# GLYMA_06G156400 – RCC1-like domain-containing protein in Glycine max

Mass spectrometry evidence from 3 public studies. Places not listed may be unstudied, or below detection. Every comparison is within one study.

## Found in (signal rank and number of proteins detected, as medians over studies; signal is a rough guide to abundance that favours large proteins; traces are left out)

* leaf | no. 1100 of 7200 (1 study)
* root | no. 1500 of 5500 (1 study)
* radicle | no. 2100 of 3100 (1 study)